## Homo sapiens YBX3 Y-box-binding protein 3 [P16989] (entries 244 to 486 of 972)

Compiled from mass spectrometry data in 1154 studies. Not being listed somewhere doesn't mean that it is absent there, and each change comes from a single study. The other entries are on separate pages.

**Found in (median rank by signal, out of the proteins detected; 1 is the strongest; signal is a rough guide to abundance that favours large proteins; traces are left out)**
- glioblastoma cells | #1300 of 7200 (3 studies, 600 to 3200)
- 143B cells | #1000 of 4500 (1 study)
- BT-549 cells | #1200 of 5900 (4 studies, 600 to 3500)
- aortic endothelial cells | #1200 of 6100 (2 studies, 830 to 1600)
- honeycomb cyst airway | #910 of 3500 (1 study)
- ChiPS4 cells | #950 of 3900 (1 study)
- HFFF-TERT fibroblasts | #1300 of 6900 (2 studies, 1200 to 1400)
- WM239A cells | #1300 of 7200 (1 study)
- A549 cells (Homo sapiens with Simian adenovirus Y25 with Severe acute respiratory syndrome coronavirus 2) | #1200 of 6400 (1 study)
- MNT-1 cells | #1200 of 5800 (2 studies, 1100 to 1200)
- HFFF-TERT fibroblasts (Homo sapiens with Vaccinia virus) | #1300 of 6900 (2 studies, 1200 to 1400)
- fibroblasts | #1200 of 5700 (6 studies, 1000 to 2300)
- RPTEC/TERT1 cells | #800 of 2700 (1 study)
- jejunal enteroids | #1300 of 6700 (1 study)
- K562 cells | #1200 of 6100 (19 studies, middle half 1100 to 1700)
- 293T cells | #1100 of 5400 (2 studies, 390 to 1900)
- BJ-5ta cells | #1300 of 6400 (1 study)
- WM-266-4 cells | #780 of 2500 (1 study)
- bladder cancer cell lines | #1100 of 4900 (1 study)
- SUIT-2 cells | #760 of 2300 (2 studies, 610 to 910)
- Caco-2 cells | #1100 of 4900 (6 studies, 290 to 3300)
- HFE cells | #650 of 1700 (1 study)
- myocardium | #840 of 2800 (1 study)
- testis | #990 of 3900 (2 studies, 570 to 1400)
- ES-2 cells | #1100 of 4800 (1 study)
- A549 cells (Homo sapiens with Influenza B virus) | #1200 of 5300 (1 study)
- Ewing sarcoma cells | #1400 of 7300 (1 study)
- hTERT RPE-1 cells | #1400 of 7800 (2 studies, 450 to 2400)
- DLD-1 cells | #1000 of 3800 (9 studies, middle half 900 to 1300)
- MV4-11 cells | #1300 of 6300 (6 studies, 210 to 3500)
- AML cells | #1200 of 5800 (4 studies, 640 to 2000)
- lung airway cells | #630 of 1500 (1 study)
- A549 cells (Homo sapiens with Influenza A virus) | #1400 of 7100 (4 studies, 660 to 2900)
- aortic smooth muscle cells | #1200 of 5300 (1 study)
- LS180 cells | #1700 of 11000 (1 study)
- KM12C cells | #1400 of 6800 (1 study)
- BEAS-2B cells | #1200 of 5100 (2 studies, 860 to 1500)
- tumor interstitial fluid | #790 of 2200 (1 study)
- SK-HEP-1 cells | #1000 of 3600 (1 study)
- cardiac fibroblasts | #950 of 3200 (2 studies, 740 to 1200)
- heart | #1100 of 4300 (2 studies, 1000 to 1200)
- iPSC-derived myoblasts | #1300 of 5700 (1 study)
- left ventricle | #1200 of 4700 (4 studies, 760 to 1400)
- NUGC cells | #810 of 2200 (1 study)
- Panc-1 cells | #1300 of 5900 (7 studies, 660 to 2900)
- CD8+ CAR-T cells | #1400 of 6400 (1 study)
- JeKo-1 cells | #1300 of 5500 (1 study)
- NIH:OVCAR-3 cells | #1200 of 4900 (1 study)
- bone marrow mesenchymal progenitor cells | #1000 of 3500 (1 study)
- HFF-1 cells (Homo sapiens with Human betaherpesvirus 5) | #1200 of 5100 (1 study)
- microglia | #1500 of 7200 (1 study)
- SK-BR-3 cells | #1300 of 5600 (3 studies, 430 to 3000)
- CaOV3 cells | #1200 of 5000 (1 study)
- dermal fibroblasts | #1200 of 5000 (9 studies, middle half 430 to 1900)
- WPMY-1 cells | #970 of 3100 (1 study)
- LNCaP-abl cells | #760 of 1900 (1 study)
- NB4 cells | #1400 of 6000 (1 study)
- SW1990 cells | #1500 of 7000 (1 study)
- right atrial appendage | #1100 of 3900 (1 study)
- SET-2 cells | #1400 of 5900 (1 study)
- SD-1 cells | #1300 of 5700 (1 study)
- triple-negative breast cancer cells | #840 of 2300 (1 study)
- iPSC-derived neural stem cells (Homo sapiens with Dengue virus) | #680 of 1500 (1 study)
- colorectal adenoma | #1300 of 5200 (2 studies, 900 to 1700)
- mesenchymal stem cells | #1400 of 6300 (3 studies, 430 to 2000)
- MKN cells | #840 of 2200 (1 study)
- pancreas | #900 of 2600 (5 studies, 450 to 2500)
- neural retina | #510 of 810 (1 study)
- myoblasts | #920 of 2700 (2 studies, 750 to 1100)
- RKO cells | #1300 of 5200 (9 studies, middle half 1000 to 1400)
- NB1 cells | #1600 of 8300 (2 studies, 1600 to 1700)
- melanoma | #1500 of 7300 (3 studies, 1100 to 1700)
- Patu-T cells | #940 of 2800 (1 study)
- NCI-H1975 cells | #1300 of 5500 (2 studies, 1200 to 1500)
- retinal pigment epithelium | #1500 of 7100 (1 study)
- ovarian clear cell carcinoma cells | #1400 of 6100 (1 study)
- MCF-7 cells | #1200 of 4600 (33 studies, middle half 790 to 2000)
- KYSE-270 cells | #1600 of 8300 (1 study)
- interventricular septum | #1300 of 5400 (1 study)
- SK-MEL-2 cells | #1600 of 8000 (1 study)
- iPSC-derived endothelial cells | #1500 of 6700 (1 study)
- mammary xenograft tumor (Homo sapiens with Mus musculus) | #1600 of 8100 (1 study)
- iPSC-derived neural stem cells | #720 of 1500 (1 study)
- Calu-3 cells (Homo sapiens with Severe acute respiratory syndrome coronavirus 2) | #1600 of 7400 (3 studies, 950 to 3500)
- KM12 cells | #1400 of 5500 (2 studies, 970 to 1800)
- breast | #1400 of 5900 (1 study)
- left ventricle myocardium | #980 of 2700 (2 studies, 460 to 1500)
- T cells | #1200 of 4200 (4 studies, 990 to 1600)
- keratinocytes | #1200 of 4100 (6 studies, 220 to 2200)
- SGBS preadipocytes | #950 of 2600 (1 study)
- OCI-AML2 cells | #1400 of 5200 (2 studies, 910 to 1800)
- adipose-derived stem cells | #1000 of 3100 (1 study)
- dermal interstitial fluid | #670 of 1300 (1 study)
- SK-MEL-28 cells | #2000 of 11000 (1 study)
- gingival fibroblasts (Homo sapiens with Human alphaherpesvirus 1) | #1400 of 5200 (1 study)
- gastric cancer cell lines | #1600 of 7500 (1 study)
- HPAC cells | #930 of 2400 (3 studies, 690 to 2200)
- bone marrow reticulocytes | #800 of 1700 (1 study)
- naive pluripotent stem cells | #1300 of 4300 (1 study)
- SiHa cells (Homo sapiens with Human papillomavirus type 16) | #1200 of 3900 (1 study)
- iPSC-derived cardiomyocytes | #1100 of 3300 (7 studies, 570 to 1700)
- BT-474 cells | #1500 of 5800 (4 studies, 640 to 2900)
- Hs 766T cells | #950 of 2400 (2 studies, 910 to 990)
- ovarian tumor | #1700 of 7300 (3 studies, 1200 to 2200)
- naive B cells | #1100 of 3300 (2 studies, 750 to 1500)
- small airway | #1000 of 2600 (1 study)
- iPSC-derived neural stem cells (Homo sapiens with Zika virus) | #760 of 1500 (1 study)
- dental plaque (microbial community with Homo sapiens) | #980 of 2500 (1 study)
- HSB-2 cells | #1100 of 3300 (1 study)
- C-33 A cells | #730 of 1400 (1 study)
- VM-Cub-1 cells | #970 of 2400 (1 study)
- HepG2 cells | #1600 of 6200 (19 studies, middle half 1300 to 2000)
- SNU-475 cells | #640 of 1000 (1 study)
- SK-OV-3 cells | #1200 of 3400 (4 studies, 240 to 2000)
- SKM-1 cells | #1600 of 6000 (1 study)
- cytotrophoblast progenitor cells | #1100 of 2900 (1 study)
- Huh7 cells (Homo sapiens with Severe acute respiratory syndrome coronavirus 2) | #1500 of 5900 (2 studies, 530 to 2600)
- iPSC-derived neurons | #1700 of 6800 (4 studies, 290 to 3300)
- alveolar type 2 epithelial cells | #1000 of 2600 (1 study)
- left atrium | #1500 of 5300 (1 study)
- MDA-MB-231 cells | #1400 of 4600 (34 studies, middle half 980 to 2100)
- 786-O cells | #880 of 1900 (2 studies, 650 to 1100)
- SNU-C5 cells (Homo sapiens with Escherichia coli) | #1900 of 9100 (1 study)
- low-grade serous ovarian carcinoma cell lines | #1500 of 5500 (1 study)
- cardiac organoids | #1500 of 5200 (2 studies, 1400 to 1500)
- SNU-C5 cells | #1800 of 8000 (1 study)
- skeletal muscle myotubes | #1200 of 3400 (2 studies, 560 to 1900)
- medulloblastoma | #1800 of 7200 (1 study)
- brown adipocytes | #1200 of 3100 (1 study)
- HFFF-TERT fibroblasts (Homo sapiens with Human betaherpesvirus 5) | #1800 of 7000 (2 studies, 1100 to 2400)
- glomeruli | #1300 of 4000 (2 studies, 1100 to 1500)
- H292 cells | #860 of 1700 (1 study)
- MRC-5 cells (Homo sapiens with Simian adenovirus Y25 with Severe acute respiratory syndrome coronavirus 2) | #1600 of 5900 (1 study)
- left atrial appendage | #980 of 2200 (1 study)
- pancreatic stellate cells | #680 of 1000 (1 study)
- HFFF2 cells | #1700 of 6700 (1 study)
- iPSC-derived cardioids | #1400 of 4600 (1 study)
- KG-1a cells | #1600 of 6000 (1 study)
- LNCaP cells | #1500 of 5000 (8 studies, middle half 740 to 2000)
- lymphoblastoid cells | #1300 of 3600 (2 studies, 1000 to 1500)
- KG-1 cells | #1700 of 6000 (1 study)
- SW48 cells | #1300 of 3400 (1 study)
- organotypic epidermis | #1800 of 6700 (1 study)
- 293T cells (Homo sapiens with Severe acute respiratory syndrome coronavirus 2) | #1900 of 7600 (1 study)
- cancer cell lines | #1800 of 6900 (2 studies, 340 to 3300)
- RPE1 cells | #1500 of 4600 (3 studies, 1300 to 2000)
- prostate cancer cells | #2000 of 8400 (2 studies, 1100 to 2800)
- HPNE cells | #1500 of 4900 (1 study)
- PL45 cells | #1100 of 2500 (1 study)
- THP-1 cells | #1700 of 6100 (8 studies, middle half 1600 to 2200)
- H1975 cells | #1200 of 3000 (1 study)
- Capan-2 cells | #1100 of 2400 (3 studies, 790 to 1500)
- DU145 cells | #1700 of 6200 (2 studies, 1400 to 2100)
- luminal progenitor cells | #1700 of 5800 (1 study)
- neural stem cells | #2000 of 8400 (2 studies, 760 to 3300)
- A549-hACE2 cells (Homo sapiens with Severe acute respiratory syndrome coronavirus 2) | #1800 of 6700 (1 study)
- U251 cells | #1600 of 5400 (3 studies, 340 to 2100)
- A549-hACE2 cells | #1800 of 6700 (1 study)
- amnion | #1000 of 2100 (1 study)
- KM12SM cells | #1800 of 6700 (1 study)
- meningioma | #1000 of 2100 (1 study)
- Panc 10.05 cells | #1600 of 5500 (1 study)
- 1321N1 cells | #2300 of 11000 (1 study)
- monocyte-derived macrophages | #1700 of 5700 (7 studies, 940 to 2500)
- RPMI-8226 cells | #1800 of 6200 (2 studies, 1400 to 2200)
- MRC-5 cells | #1700 of 5900 (1 study)
- ReN-derived astrocytes | #1100 of 2300 (1 study)
- germinal vesicle oocytes | #1700 of 6000 (1 study)
- outer annulus fibrosus | #880 of 1500 (1 study)
- SeAx cells | #1300 of 3500 (1 study)
- colorectal tumor | #1400 of 4000 (5 studies, 600 to 2700)
- H226 cells | #1300 of 3100 (1 study)
- SW480 and SW620 cells | #1400 of 3700 (1 study)
- endometrium | #1400 of 4000 (1 study)
- spleen | #1300 of 3200 (1 study)
- NCI-H292 cells | #1000 of 2000 (1 study)
- thyroid | #1000 of 1900 (1 study)
- fibroblastic foci | #1200 of 2700 (1 study)
- WI-38 cells | #1100 of 2500 (1 study)
- hTERT-BJ-5ta fibroblasts | #1100 of 2300 (1 study)
- glioma stem cells | #1900 of 7000 (3 studies, 1300 to 3900)
- gingival crevicular fluid (Homo sapiens with microbial community) | #1100 of 2500 (1 study)
- MelJuso cells | #1400 of 3400 (1 study)
- cartilage chondrocytes | #1300 of 3100 (1 study)
- bronchoalveolar lavage fluid | #880 of 1400 (2 studies, 520 to 1300)
- PC-3 cells | #1900 of 6900 (7 studies, 310 to 3300)
- MO3.13 cells | #960 of 1700 (3 studies, 540 to 990)
- giant cell tumor of bone cells | #2000 of 7000 (1 study)
- exocrine pancreas parenchyma | #1200 of 2500 (1 study)
- iPSC-derived retinal pigment epithelium | #2000 of 7600 (1 study)
- C-28/I2 cells | #1500 of 3800 (1 study)
- HCA2 fibroblasts | #1000 of 2000 (1 study)
- skin tumor | #1900 of 6500 (1 study)
- PNT1A cells | #1700 of 5300 (1 study)
- NCI-H1650 cells | #1400 of 3300 (1 study)
- heart left ventricle | #1300 of 3100 (5 studies, 800 to 2300)
- BPH1 cells | #940 of 1600 (1 study)
- CD8+ T cells | #1100 of 2100 (2 studies, 500 to 1700)
- LM2 cells | #2000 of 7400 (1 study)
- thoracic aorta | #2000 of 6800 (1 study)
- 1BR3-hTERT cells | #2000 of 7400 (1 study)
- PEER cells | #1400 of 3400 (1 study)
- MCF7 and T47D cells | #2100 of 7400 (1 study)
- anus | #1200 of 2600 (1 study)
- LX-2 cells | #2100 of 7300 (2 studies, 2000 to 2100)
- SUP-T1 cells | #1300 of 2700 (2 studies, 740 to 1800)
- breast tumor | #1600 of 4500 (2 studies, 760 to 2500)
- RD cells | #2100 of 7700 (2 studies, 1100 to 3100)
- RS4;11 cells | #1900 of 5800 (1 study)
- Mono-Mac-6 cells | #1900 of 6000 (1 study)
- cancer-associated fibroblasts | #2000 of 6700 (2 studies, 640 to 3400)
- tumor pericytes | #1800 of 5600 (1 study)
- SKOV3-IP1 cells | #2000 of 6300 (1 study)
- RERF-LC-KJ cells | #1400 of 3300 (1 study)
- MOLT-4 cells | #1800 of 5600 (2 studies, 1600 to 2100)
- KGN cells | #1600 of 4100 (3 studies, 850 to 2200)
- internal thoracic artery endothelial cells | #1400 of 3000 (1 study)
- CD34+ bone marrow cells | #1600 of 4100 (1 study)
- MM.1S cells | #1900 of 5600 (6 studies, 600 to 4700)
- tonsil | #1500 of 3600 (2 studies, 840 to 2100)
- neuroepithelial stem cells | #1400 of 3200 (1 study)
- aortic valve | #1500 of 3800 (1 study)
- glioblastoma tumor | #1400 of 3100 (1 study)
- K029A cells | #2000 of 6600 (1 study)
- Hs 578T cells | #1900 of 5600 (2 studies, 650 to 3100)
- MOLT-16 cells | #1500 of 3400 (1 study)
- PANC-1 and stellate cell co-culture | #1200 of 2200 (1 study)
- mesangial cells | #2100 of 6800 (1 study)
- OECM-1 cells | #2100 of 6700 (1 study)
- P12-ICHIKAWA cells | #1500 of 3300 (1 study)
- intestine | #1200 of 2400 (2 studies, 1100 to 1300)
- T2 cells | #1700 of 4700 (1 study)
- T47D cells | #1700 of 4800 (7 studies, 1000 to 4200)
- A549 cells (Homo sapiens with Human adenovirus C serotype 5) | #1900 of 5600 (1 study)
- myotubes | #1300 of 2500 (3 studies, 530 to 1700)
- liver metastasis | #2100 of 7000 (1 study)
- metastatic pancreatic ductal adenocarcinoma tumor | #2100 of 7000 (1 study)
- foreskin fibroblasts | #1400 of 3000 (3 studies, 770 to 2400)
- B-ALL cells | #1100 of 1800 (1 study)
- Calu-3 cells | #2200 of 7400 (2 studies, 940 to 3500)
- HPAF-II cells | #1300 of 2700 (3 studies, 1100 to 2400)
- BT-20 cells | #2000 of 6000 (2 studies, 740 to 3300)
- MM6 cells | #2000 of 5900 (1 study)